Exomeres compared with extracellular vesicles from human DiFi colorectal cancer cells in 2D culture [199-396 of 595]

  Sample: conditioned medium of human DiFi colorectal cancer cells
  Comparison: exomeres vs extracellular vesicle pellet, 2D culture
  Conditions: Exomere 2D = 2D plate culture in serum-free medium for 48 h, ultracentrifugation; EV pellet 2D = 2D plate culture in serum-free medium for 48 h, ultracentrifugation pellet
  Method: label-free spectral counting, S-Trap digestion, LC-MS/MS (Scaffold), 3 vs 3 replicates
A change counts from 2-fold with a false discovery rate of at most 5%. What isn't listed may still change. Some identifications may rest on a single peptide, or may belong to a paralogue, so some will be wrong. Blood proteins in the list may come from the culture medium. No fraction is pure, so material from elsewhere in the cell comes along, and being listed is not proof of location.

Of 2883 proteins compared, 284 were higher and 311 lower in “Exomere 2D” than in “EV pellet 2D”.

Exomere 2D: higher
NADSYN1: 8.3×, 3/3 agree, q=0.03; STRBP: 8.3×, 3/3 agree, q=0.02; TSN: 7.9×, 3/3 agree, q=0.003; SART3: 7.6×, 3/3 agree, q=0.005; GPI: 7.5×, 3/3 agree, q=0.0006; UGP2: 7.4×, 3/3 agree, q=0.001; SMOC1: 7.4×, 3/3 agree, q=0.002; OPLAH: 7.4×, 3/3 agree, q=0.006; MGAT5: 7.2×, 3/3 agree, q=0.004; GSN: 7.1×, 3/3 agree, q=0.02; ZFR: 7.1×, 3/3 agree, q=0.02; PYGL: 7×, 3/3 agree, q=0.0009; RRBP1: 6.8×, 3/3 agree, q=0.03; CUL3: 6.8×, 3/3 agree, q=0.03; PRDX4: 6.6×, 3/3 agree, q=0.003; SSBP1: 6.6×, 3/3 agree, q=0.04; AGO2: 6.6×, 3/3 agree, q=0.03; AIFM1: 6.5×, 3/3 agree, q=0.03; NME1: 6.3×, 3/3 agree, q=0.001; CAPRIN1: 6.2×, 3/3 agree, q=0.01; SOD3: 6.2×, 3/3 agree, q=0.02; ALDOA: 6.2×, 3/3 agree, q=0.002; SELENBP1: 6.1×, 3/3 agree, q=0.003; TKT: 6×, 3/3 agree, q=0.001; AP1G1: 6×, 3/3 agree, q=0.002; NPM1: 5.9×, 3/3 agree, q=0.001.
QPRT: 5.8×, 3/3 agree, q=0.01; NUDT21: 5.7×, 3/3 agree, q=0.01; PDIA3: 5.7×, 3/3 agree, q=0.002; SEC23A: 5.6×, 3/3 agree, q=0.002; PPIB: 5.6×, 3/3 agree, q=0.05; AP1M2: 5.6×, 3/3 agree, q=0.006; APEH: 5.5×, 3/3 agree, q=0.002; ACTN1: 5.3×, 3/3 agree, q=0.0009; RPIA: 5.3×, 3/3 agree, q=0.004; NHLRC3: 5.2×, 3/3 agree, q=0.03; FOCAD: 5.2×, 3/3 agree, q=0.005; PLCB3: 5.1×, 3/3 agree, q=0.008; ARPC5: 5.1×, 3/3 agree, q=0.02; LDHB: 5.1×, 3/3 agree, q=0.0005; LAMA3: 5×, 3/3 agree, q=0.03; RNASE1: 4.9×, 3/3 agree, q=0.02; GGH: 4.9×, 3/3 agree, q=0.002; PSMB8: 4.9×, 3/3 agree, q=0.005; NAP1L1: 4.9×, 3/3 agree, q=0.02; CSTF3: 4.9×, 3/3 agree, q=0.02; HEXB: 4.5×, 3/3 agree, q=0.008; ACTN4: 4.5×, 3/3 agree, q=0.001; SF3A1: 4.4×, 3/3 agree, q=0.05; LDHA: 4.4×, 3/3 agree, q=0.0007; DPP3: 4.4×, 3/3 agree, q=0.04; PSMB10: 4.4×, 3/3 agree, q=0.02.
COPS3: 4.4×, 3/3 agree, q=0.01; NID1: 4.3×, 3/3 agree, q=0.04; HSPBP1: 4.3×, 3/3 agree, q=0.03; PABPC1: 4.2×, 3/3 agree, q=0.004; IPO9: 4.2×, 3/3 agree, q=0.02; COPS8: 4.1×, 3/3 agree, q=0.04.

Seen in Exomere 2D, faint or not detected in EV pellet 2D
ALAD: 3/3 replicates; SEMA4B: 3/3 replicates; ISOC1: 3/3 replicates; CTSB: 3/3 replicates; SEMA4D: 3/3 replicates; L1RE1: 3/3 replicates; MANBA: 3/3 replicates; EML2: 3/3 replicates; AMACR: 3/3 replicates; SEMA4G: 3/3 replicates; GNPTG: 3/3 replicates; ADD3: 3/3 replicates; VIRMA: 3/3 replicates; PFDN2: 3/3 replicates; SMOC2: 3/3 replicates; DLST: 3/3 replicates.
HSPE1: 3/3 replicates; TFG: 3/3 replicates; PGM2: 3/3 replicates; SOD2: 3/3 replicates; TBC1D4: 3/3 replicates; AP1S1: 3/3 replicates.

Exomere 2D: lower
GYS1: 8.4×, 3/3 agree, q=0.008; RPL27: 8.3×, 3/3 agree, q=0.02; NCSTN: 8×, 3/3 agree, q=0.02; CD82: 7.9×, 3/3 agree, q=0.04; NBEAL2: 7.9×, 3/3 agree, q=0.005; MAPK13: 7.8×, 3/3 agree, q=0.02; RPL7A: 7.7×, 3/3 agree, q=0.009; SLC3A2: 7.6×, 3/3 agree, q=0.002; IGSF8: 7.5×, 3/3 agree, q=0.006; RPL7: 7.4×, 3/3 agree, q=0.005.
LRP5: 7.4×, 3/3 agree, q=0.04; TUBG1: 7.3×, 3/3 agree, q=0.005; ARL8B: 7.3×, 3/3 agree, q=0.03; NAT10: 7.2×, 3/3 agree, q=0.006; MMP11: 7×, 3/3 agree, q=0.03; MUC13: 7×, 3/3 agree, q=0.002; SLC1A5: 7×, 3/3 agree, q=0.003; GPX1: 7×, 3/3 agree, q=0.03; DPP4: 6.8×, 3/3 agree, q=0.005; SLC29A1: 6.7×, 3/3 agree, q=0.009.
RAP1B: 6.6×, 3/3 agree, q=0.007; CDK1: 6.6×, 3/3 agree, q=0.005; EGFR: 6.6×, 3/3 agree, q=0.002; ERBB2: 6.6×, 3/3 agree, q=0.004; NT5C: 6.5×, 3/3 agree, q=0.03; RPL18A: 6.4×, 3/3 agree, q=0.01; CD81: 6.3×, 3/3 agree, q=0.002; PKP3: 6.2×, 3/3 agree, q=0.008; RALA: 5.9×, 3/3 agree, q=0.01; CLDN3: 5.9×, 3/3 agree, q=0.01.
GPA33: 5.8×, 3/3 agree, q=0.008; ANXA2: 5.8×, 3/3 agree, q=0.002; RPL15: 5.8×, 3/3 agree, q=0.007; RPS27A: 5.7×, 3/3 agree, q=0.0009; AKR7A3: 5.7×, 3/3 agree, q=0.02; LSR: 5.6×, 3/3 agree, q=0.007; EHD1: 5.5×, 3/3 agree, q=0.007; GNB1: 5.5×, 3/3 agree, q=0.009; PDS5B: 5.5×, 3/3 agree, q=0.002; FERMT1: 5.5×, 3/3 agree, q=0.004.
NMT1: 5.4×, 3/3 agree, q=0.007; MAPK3: 5.3×, 3/3 agree, q=0.02; RAB2A: 5.1×, 3/3 agree, q=0.04; ADAM9: 4.9×, 3/3 agree, q=0.02; DPEP1: 4.8×, 3/3 agree, q=0.007; EPHB2: 4.8×, 3/3 agree, q=0.02; RPL10: 4.7×, 3/3 agree, q=0.009; TSPAN8: 4.6×, 3/3 agree, q=0.006; RPL5: 4.6×, 3/3 agree, q=0.01; MEMO1: 4.5×, 3/3 agree, q=0.02.
ARRDC1: 4.5×, 3/3 agree, q=0.01; UTP4: 4.5×, 3/3 agree, q=0.03; STRN: 4.4×, 3/3 agree, q=0.03; PM20D2: 4.4×, 3/3 agree, q=0.02; RPL3: 4.3×, 3/3 agree, q=0.01; EPCAM: 4.3×, 3/3 agree, q=0.002; DNM2: 4.2×, 3/3 agree, q=0.01; PRPF4: 4.2×, 3/3 agree, q=0.02.

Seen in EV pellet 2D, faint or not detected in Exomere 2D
NOP2: 3/3 replicates; F11R: 3/3 replicates; RSL1D1: 3/3 replicates; AP3B1: 3/3 replicates; GNAI2: 3/3 replicates; NRAS: 3/3 replicates; ARF6: 3/3 replicates; FARP2: 3/3 replicates; CHMP4B: 3/3 replicates; EFNB2: 3/3 replicates; DLG1: 3/3 replicates; TSPAN15: 3/3 replicates; CAPN7: 3/3 replicates; FYN: 3/3 replicates; GNAS: 3/3 replicates; RPS6KA1: 3/3 replicates; LLGL2: 3/3 replicates; WDR82: 3/3 replicates; TNK2: 3/3 replicates; TRMT61A: 3/3 replicates; SNTB1: 3/3 replicates; TM9SF3: 3/3 replicates; M6PR: 3/3 replicates.
GSK3B: 3/3 replicates; RHOG: 3/3 replicates; TUBGCP2: 3/3 replicates; WDR33: 3/3 replicates; FAM234A: 3/3 replicates; KRAS: 3/3 replicates; FARP1: 3/3 replicates; TNIK: 3/3 replicates; EFNB1: 3/3 replicates; TOR3A: 3/3 replicates; TUBGCP3: 3/3 replicates; ATP1B3: 3/3 replicates; AKR1C1: 3/3 replicates; NEDD4L: 3/3 replicates; LSS: 3/3 replicates; NSUN2: 3/3 replicates; RRAS: 3/3 replicates; DTX2: 3/3 replicates; TOLLIP: 3/3 replicates; ANKH: 3/3 replicates; CLDN4: 3/3 replicates; CRYBG1: 3/3 replicates; PLPP2: 3/3 replicates.
SLC38A2: 3/3 replicates; SCARB1: 3/3 replicates; MVB12A: 3/3 replicates; CD276: 3/3 replicates; CSNK1A1: 3/3 replicates; DIP2A: 3/3 replicates; GIPC1: 3/3 replicates; ATR: 3/3 replicates; EPB41L4B: 3/3 replicates; RPL13A: 3/3 replicates; UMPS: 3/3 replicates; CD59: 3/3 replicates; GNA11: 3/3 replicates; CDK2: 3/3 replicates.